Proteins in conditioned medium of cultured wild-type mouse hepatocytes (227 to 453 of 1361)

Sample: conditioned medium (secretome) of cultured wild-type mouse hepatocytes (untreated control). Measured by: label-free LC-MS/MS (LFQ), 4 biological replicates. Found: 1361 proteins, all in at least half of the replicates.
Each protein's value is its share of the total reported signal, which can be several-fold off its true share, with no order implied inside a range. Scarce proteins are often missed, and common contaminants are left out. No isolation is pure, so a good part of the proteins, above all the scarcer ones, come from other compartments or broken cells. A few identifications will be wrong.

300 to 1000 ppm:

| Gene name | Name | Known location |
| --- | --- | --- |
| Abhd14b | Putative protein-lysine deacylase ABHD14B | cytoplasm and nucleus |
| Acadl | Long-chain specific acyl-CoA dehydrogenase, mitochondrial | mitochondrion |
| Acat1 | Acetyl-CoA acetyltransferase, mitochondrial | mitochondrion |
| Acsm1 | Acyl-coenzyme A synthetase ACSM1, mitochondrial | mitochondrion |
| Actr2 | Actin-related protein 2 | cytoplasm and cytoskeleton |
| Actr3 | Actin-related protein 3 | cytoplasm and cytoskeleton |
| Ak2 | Adenylate kinase 2, mitochondrial | mitochondrion |
| Akr1b1 | Aldo-keto reductase family 1 member B1 | cytoplasm |
| Aldh1a7 | Aldehyde dehydrogenase, cytosolic 1 | cytoplasm |
| Aldh8a1 | 2-aminomuconic semialdehyde dehydrogenase | cytoplasm |
| Aldh9a1 | 4-trimethylaminobutyraldehyde dehydrogenase | cytoplasm and cytosol |
| Amdhd1 | Probable imidazolonepropionase |  |
| Anp32a | Acidic leucine-rich nuclear phosphoprotein 32 family member A | nucleus and cytoplasm |
| Anxa6 | Annexin A6 | cytoplasm and melanosome |
| Ap1s1 | AP-1 complex subunit sigma-1A | Golgi and cytoplasmic vesicle membrane |
| Ap2b1 | AP-2 complex subunit beta | cell membrane and membrane |
| Apeh | Acylamino-acid-releasing enzyme | cytoplasm |
| Apex1 | DNA repair nuclease/redox regulator APEX1 | nucleus and nucleolus |
| Arpc1b | Actin-related protein 2/3 complex subunit 1B | cytoplasm and cytoskeleton |
| Arpc2 | Actin-related protein 2/3 complex subunit 2 | cytoplasm and cytoskeleton |
| Arpc4 | Actin-related protein 2/3 complex subunit 4 | cytoplasm and cytoskeleton |
| Atic | Bifunctional purine biosynthesis protein ATIC | cytoplasm and cytosol |
| Atp5f1b | ATP synthase F(1) complex catalytic subunit beta, mitochondrial | mitochondrion |
| Blmh | Bleomycin hydrolase | cytoplasm and cytoplasmic granule |
| Bphl | Serine hydrolase BPHL | mitochondrion |
| C1s1 | Complement C1s-1 subcomponent | secreted and cell surface |
| C3 | Complement C3 | secreted and cell surface |
| Calm3/Calm2/Calm1 | Calmodulin-3 | cytoplasm and cytoskeleton |
| Cand1 | Cullin-associated NEDD8-dissociated protein 1 | cytoplasm and nucleus |
| Capza2 | F-actin-capping protein subunit alpha-2 |  |
| Cast | Calpastatin |  |
| Cbr1 | Carbonyl reductase [NADPH] 1 | cytoplasm |
| Ccn2 | CCN family member 2 | secreted and extracellular space |
| Cct4 | T-complex protein 1 subunit delta | cytoplasm and melanosome |
| Cct5 | T-complex protein 1 subunit epsilon | cytoplasm and cytoskeleton |
| Cct6a | T-complex protein 1 subunit zeta | cytoplasm |
| Cct7 | T-complex protein 1 subunit eta | cytoplasm |
| Ces1d | Carboxylesterase 1D | endoplasmic reticulum and cytoplasm |
| Ces1f | Carboxylesterase 1F | lipid droplet and cytoplasm |
| Ces2e | Pyrethroid hydrolase Ces2e | microsome |
| Cfb | Complement factor B | secreted and cell surface |
| Cfl2 | Cofilin-2 | nucleus and cytoplasm |
| Clic1 | Chloride intracellular channel protein 1 | nucleus and cytoplasm |
| Clic4 | Chloride intracellular channel protein 4 | cytoplasm and cytoskeleton |
| Cmbl | Carboxymethylenebutenolidase homolog | cytoplasm and cytosol |
| Cmpk1 | UMP-CMP kinase | nucleus and cytoplasm |
| Cnbp | CCHC-type zinc finger nucleic acid binding protein | nucleus and cytoplasm |
| Copa | Coatomer subunit alpha | cytoplasm and Golgi |
| Coro1c | Coronin-1C | cell membrane and cell projection |
| Cryz | Quinone oxidoreductase | cytoplasm |
| Cs | Citrate synthase, mitochondrial | mitochondrion |
| Csad | Cysteine sulfinic acid decarboxylase |  |
| Cse1l | Exportin-2 | cytoplasm and nucleus |
| Ctsb | Cathepsin B | lysosome and melanosome |
| Ctsd | Cathepsin D | lysosome and melanosome |
| Ctsl | Procathepsin L | lysosome and apical cell membrane |
| Ctsz | Cathepsin Z | lysosome |
| Cttn | Src substrate cortactin | cytoplasm and cytoskeleton |
| Cyb5a | Cytochrome b5 | endoplasmic reticulum and microsome membrane |
| Cycs | Cytochrome c, somatic | mitochondrion |
| Dars1 | Aspartate--tRNA ligase, cytoplasmic | cytoplasm |
| Ddah1 | N(G),N(G)-dimethylarginine dimethylaminohydrolase 1 |  |
| Ddx39b | Spliceosome RNA helicase Ddx39b | nucleus and cytoplasm |
| Dld | Dihydrolipoyl dehydrogenase, mitochondrial | mitochondrion and nucleus |
| Dnpep | Aspartyl aminopeptidase | cytoplasm |
| Dpp3 | Dipeptidyl peptidase 3 | cytoplasm and cytosol |
| Dpys | Dihydropyrimidinase |  |
| Dstn | Destrin |  |
| Eci1 | Enoyl-CoA delta isomerase 1, mitochondrial | mitochondrion |
| Eef1b | Elongation factor 1-beta |  |
| Eif2s1 | Eukaryotic translation initiation factor 2 subunit 1 | cytoplasm and stress granule |
| Eif2s3x | Eukaryotic translation initiation factor 2 subunit 3, X-linked | cytoplasm and cytosol |
| Eif3a | Eukaryotic translation initiation factor 3 subunit A | cytoplasm and cytoskeleton |
| Eif3b | Eukaryotic translation initiation factor 3 subunit B | cytoplasm and stress granule |
| Eif3c | Eukaryotic translation initiation factor 3 subunit C | cytoplasm |
| Eif6 | Eukaryotic translation initiation factor 6 | cytoplasm and nucleus |
| Fabp5 | Fatty acid-binding protein 5 | cytoplasm and nucleus |
| Fdps | Farnesyl pyrophosphate synthase | cytoplasm |
| Fh | Fumarate hydratase, mitochondrial | mitochondrion and cytoplasm |
| Fkbp1a | Peptidyl-prolyl cis-trans isomerase FKBP1A | cytoplasm and cytosol |
| Flnc | Filamin-C | cytoplasm and membrane |
| Ftcd | Formimidoyltransferase-cyclodeaminase | cytoplasm and cytoskeleton |
| Fus | RNA-binding protein FUS | nucleus |
| G3bp1 | Ras GTPase-activating protein-binding protein 1 | cytoplasm and cytosol |
| Galm | Galactose mutarotase | cytoplasm |
| Gars1 | Glycine--tRNA ligase | cytoplasm and mitochondrion |
| Gbe1 | 1,4-alpha-glucan-branching enzyme |  |
| Gclm | Glutamate--cysteine ligase regulatory subunit |  |
| Glod4 | Glyoxalase domain-containing protein 4 | mitochondrion |
| Glrx3 | Glutaredoxin-3 | cytoplasm and cytosol |
| Glyat | Glycine N-acyltransferase | mitochondrion |
| Gpd1 | Glycerol-3-phosphate dehydrogenase [NAD(+)], cytoplasmic | cytoplasm |
| Gpt | Alanine aminotransferase 1 | cytoplasm |
| Grhpr | Glyoxylate reductase/hydroxypyruvate reductase |  |
| Gss | Glutathione synthetase |  |
| H2-D1 | H-2 class I histocompatibility antigen, D-B alpha chain | membrane |
| Hadh | Hydroxyacyl-coenzyme A dehydrogenase, mitochondrial | mitochondrion and nucleus |
| Hagh | Hydroxyacylglutathione hydrolase, mitochondrial | mitochondrion and cytoplasm |
| Hist1h2bp/H2bc12/H2bc4/… | Histone H2B type 1-P | nucleus and chromosome |
| Hmgcs2 | Hydroxymethylglutaryl-CoA synthase, mitochondrial | mitochondrion |
| Hnrnpab | Heterogeneous nuclear ribonucleoprotein A/B | nucleus and cytoplasm |
| Hnrnpd | Heterogeneous nuclear ribonucleoprotein D0 | nucleus and cytoplasm |
| Hnrnpf | Heterogeneous nuclear ribonucleoprotein F | nucleus and nucleoplasm |
| Hnrnph1 | Heterogeneous nuclear ribonucleoprotein H | nucleus and nucleoplasm |
| Hnrnpl | Heterogeneous nuclear ribonucleoprotein L | nucleus and nucleoplasm |
| Hnrnpu | Heterogeneous nuclear ribonucleoprotein U | nucleus and chromosome |
| Hoga1 | 4-hydroxy-2-oxoglutarate aldolase, mitochondrial | mitochondrion |
| Hprt1 | Hypoxanthine-guanine phosphoribosyltransferase | cytoplasm |
| Hsp90b1 | Endoplasmin | endoplasmic reticulum and sarcoplasmic reticulum lumen |
| Hspa9 | Stress-70 protein, mitochondrial | mitochondrion and nucleus |
| Hspb1 | Heat shock protein beta-1 | cytoplasm and nucleus |
| Hspe1 | 10 kDa heat shock protein, mitochondrial | mitochondrion |
| Ipo5 | Importin-5 | cytoplasm and nucleus |
| Ipo7 | Importin-7 | cytoplasm and nucleus |
| Kars1 | Lysine--tRNA ligase | cytoplasm and cytosol |
| Khk | Ketohexokinase |  |
| Lcp1 | Plastin-2 | cytoplasm and cytoskeleton |
| Lmna | Prelamin-A/C | nucleus and nucleoplasm |
| Lta4h | Leukotriene A-4 hydrolase | cytoplasm |
| Map2k1 | Dual specificity mitogen-activated protein kinase kinase 1 | cytoplasm and cytoskeleton |
| Map4 | Microtubule-associated protein 4 | cytoplasm and cytoskeleton |
| Mat1a | S-adenosylmethionine synthase isoform type-1 |  |
| Memo1 | Protein MEMO1 |  |
| Mthfd1 | C-1-tetrahydrofolate synthase, cytoplasmic | cytoplasm |
| Mtpn | Myotrophin | cytoplasm and nucleus |
| Mup3 | Major urinary protein 3 | secreted |
| Myl12b | Myosin regulatory light chain 12B |  |
| Myl6 | Myosin light polypeptide 6 |  |
| Nap1l1 | Nucleosome assembly protein 1-like 1 | nucleus and cytoplasm |
| Nars1 | Asparagine--tRNA ligase, cytoplasmic | cytoplasm |
| Nid1 | Nidogen-1 | secreted and extracellular space |
| Nme1 | Nucleoside diphosphate kinase A | cytoplasm and nucleus |
| Npepps | Puromycin-sensitive aminopeptidase | cytoplasm and cytosol |
| Nqo2 | Ribosyldihydronicotinamide dehydrogenase [quinone] | cytoplasm |
| Pabpc1 | Polyadenylate-binding protein 1 | cytoplasm and stress granule |
| Pbld2 | Phenazine biosynthesis-like domain-containing protein 2 |  |
| Pc | Pyruvate carboxylase, mitochondrial | mitochondrion |
| Pcbd1 | Pterin-4-alpha-carbinolamine dehydratase | cytoplasm and nucleus |
| Pcbp1 | Poly(rC)-binding protein 1 | nucleus and cytoplasm |
| Pdcd6ip | Programmed cell death 6-interacting protein | cytoplasm and cytosol |
| Pdlim1 | PDZ and LIM domain protein 1 | cytoplasm and cytoskeleton |
| Pdlim5 | PDZ and LIM domain protein 5 | postsynaptic density and presynapse |
| Pepd | Xaa-Pro dipeptidase |  |
| Ppib | Peptidyl-prolyl cis-trans isomerase B | endoplasmic reticulum and melanosome |
| Ppp1ca | Serine/threonine-protein phosphatase PP1-alpha catalytic subunit | cytoplasm and nucleus |
| Ppp2r1a | Serine/threonine-protein phosphatase 2A 65 kDa regulatory subunit A alpha isoform | cytoplasm and nucleus |
| Prdx3 | Thioredoxin-dependent peroxide reductase, mitochondrial | mitochondrion and cytoplasm |
| Prep | Prolyl endopeptidase | cytoplasm |
| Psma2 | Proteasome subunit alpha type-2 | cytoplasm and nucleus |
| Psma3 | Proteasome subunit alpha type-3 | cytoplasm and nucleus |
| Psmb2 | Proteasome subunit beta type-2 | cytoplasm and nucleus |
| Psmb3 | Proteasome subunit beta type-3 | cytoplasm and nucleus |
| Psmb4 | Proteasome subunit beta type-4 | cytoplasm and nucleus |
| Psmb5 | Proteasome subunit beta type-5 | cytoplasm and nucleus |
| Psmb6 | Proteasome subunit beta type-6 | cytoplasm and nucleus |
| Psmb7 | Proteasome subunit beta type-7 | cytoplasm and nucleus |
| Psmc6 | 26S proteasome regulatory subunit 10B | cytoplasm and nucleus |
| Psmd1 | 26S proteasome non-ATPase regulatory subunit 1 |  |
| Psmd11 | 26S proteasome non-ATPase regulatory subunit 11 |  |
| Psmd2 | 26S proteasome non-ATPase regulatory subunit 2 |  |
| Psme1 | Proteasome activator complex subunit 1 |  |
| Ptbp1 | Polypyrimidine tract-binding protein 1 | nucleus |
| Ptges3 | Prostaglandin E synthase 3 | cytoplasm |
| Q91V76 | Ester hydrolase C11orf54 homolog | nucleus and cytoplasm |
| Rars1 | Arginine--tRNA ligase, cytoplasmic | cytoplasm and cytosol |
| Rdx | Radixin | cell membrane and cytoplasm |
| Rpl10/Rpl10l | Large ribosomal subunit protein uL16 | cytoplasm |
| Rpl10a | Large ribosomal subunit protein uL1 | cytoplasm |
| Rpl12 | Large ribosomal subunit protein uL11 | cytoplasm |
| Rpl13 | Large ribosomal subunit protein eL13 | cytoplasm |
| Rpl14 | Large ribosomal subunit protein eL14 | cytoplasm |
| Rpl15 | Large ribosomal subunit protein eL15 | cytoplasm |
| Rpl17 | Large ribosomal subunit protein uL22 | cytoplasm |
| Rpl18 | Large ribosomal subunit protein eL18 | cytoplasm and cytosol |
| Rpl18a | Large ribosomal subunit protein eL20 | cytoplasm |
| Rpl21 | Large ribosomal subunit protein eL21 | cytoplasm and cytosol |
| Rpl23a | Large ribosomal subunit protein uL23 | cytoplasm and nucleus |
| Rpl26 | Large ribosomal subunit protein uL24 | cytoplasm |
| Rpl27 | Large ribosomal subunit protein eL27 | cytoplasm and cytosol |
| Rpl28 | Large ribosomal subunit protein eL28 | cytoplasm |
| Rpl30 | Large ribosomal subunit protein eL30 | cytoplasm |
| Rpl35a | Large ribosomal subunit protein eL33 | cytoplasm |
| Rpl8 | Large ribosomal subunit protein uL2 | cytoplasm |
| Rplp2 | Large ribosomal subunit protein P2 |  |
| Rps10 | Small ribosomal subunit protein eS10 | cytoplasm and nucleus |
| Rps11 | Small ribosomal subunit protein uS17 | cytoplasm and nucleus |
| Rps12 | Small ribosomal subunit protein eS12 | nucleus and nucleolus |
| Rps13 | Small ribosomal subunit protein uS15 | cytoplasm and nucleus |
| Rps15a | Small ribosomal subunit protein uS8 | cytoplasm and nucleus |
| Rps16 | Small ribosomal subunit protein uS9 | cytoplasm and nucleus |
| Rps19 | Small ribosomal subunit protein eS19 | cytoplasm and nucleus |
| Rps20 | Small ribosomal subunit protein uS10 | cytoplasm |
| Rps23 | Small ribosomal subunit protein uS12 | cytoplasm and cytosol |
| Rps25 | Small ribosomal subunit protein eS25 | cytoplasm |
| Rps5 | Small ribosomal subunit protein uS7 | cytoplasm and nucleus |
| Rps6 | Small ribosomal subunit protein eS6 | cytoplasm and nucleus |
| Rps8 | Small ribosomal subunit protein eS8 | cytoplasm and membrane |
| S100a6 | Protein S100-A6 | nucleus and cytoplasm |
| Sec14l2 | SEC14-like protein 2 | cytoplasm and nucleus |
| Sec23a | Protein transport protein Sec23A | cytoplasmic vesicle and copii-coated vesicle membrane |
| Selenbp1 | Methanethiol oxidase | nucleus and cytoplasm |
| Sfpq | Splicing factor, proline- and glutamine-rich | nucleus and cytoplasm |
| Sh3bgrl | Adapter Sh3bgrl | cytoplasm and cytosol |
| Shmt1 | Serine hydroxymethyltransferase, cytosolic | cytoplasm |
| Shmt2 | Serine hydroxymethyltransferase, mitochondrial | mitochondrion and cytoplasm |
| Sod2 | Superoxide dismutase [Mn], mitochondrial | mitochondrion |
| Spp1 | Osteopontin | secreted |
| Sptbn1 | Spectrin beta chain, non-erythrocytic 1 | cytoplasm and cytoskeleton |
| Srsf1 | Serine/arginine-rich splicing factor 1 | cytoplasm and nucleus |
| Srsf2 | Serine/arginine-rich splicing factor 2 | nucleus and nucleoplasm |
| Srsf3 | Serine/arginine-rich splicing factor 3 | nucleus and cytoplasm |
| Stard10 | START domain-containing protein 10 | cell projection and cilium |
| Stip1 | Stress-induced-phosphoprotein 1 | cytoplasm and nucleus |
| Syncrip | Heterogeneous nuclear ribonucleoprotein Q | nucleus and nucleoplasm |
| Tars1 | Threonine--tRNA ligase 1, cytoplasmic | cytoplasm |
| Thbs1 | Thrombospondin-1 | secreted and cell surface |
| Trim28 | Transcription intermediary factor 1-beta | nucleus |
| Tst | Thiosulfate sulfurtransferase | mitochondrion |
| Tuba4a | Tubulin alpha-4A chain | cytoplasm and cytoskeleton |
| Tubb6 | Tubulin beta-6 chain | cytoplasm and cytoskeleton |
| Ugp2 | UTP--glucose-1-phosphate uridylyltransferase | cytoplasm |
| Usp14 | Ubiquitin carboxyl-terminal hydrolase 14 | cytoplasm and cell membrane |
| Vars1 | Valine--tRNA ligase |  |
| Vps35 | Vacuolar protein sorting-associated protein 35 | cytoplasm and membrane |
| Xdh | Xanthine dehydrogenase/oxidase | cytoplasm and peroxisome |
| Ywhab | 14-3-3 protein beta/alpha | cytoplasm and melanosome |
| Ywhaq | 14-3-3 protein theta | cytoplasm |